== Os08g0431300, Dihydrolipoamide acetyltransferase component of pyruvate dehydrogenase complex, Oryza sativa ==

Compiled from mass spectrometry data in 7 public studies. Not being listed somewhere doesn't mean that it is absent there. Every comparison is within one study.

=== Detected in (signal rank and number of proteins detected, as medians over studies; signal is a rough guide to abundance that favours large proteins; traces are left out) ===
shoot [no. 1000 of 4300 (1 study)]
seedling [no. 1000 of 4200 (1 study)]
shoot (Oryza sativa with Rhizoctonia solani) [no. 1100 of 4300 (1 study)]
leaf [no. 1600 of 7500 (3 studies, 710 to 2200)]
seed [no. 1700 of 6000 (1 study)]
cultured cells [no. 1300 of 1900 (1 study)]

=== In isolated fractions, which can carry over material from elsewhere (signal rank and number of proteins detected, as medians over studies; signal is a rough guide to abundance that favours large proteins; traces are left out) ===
leaf sheath, plasma membrane [no. 48 of 1900 (1 study)]
leaf, plasma membrane [no. 73 of 2000 (1 study)]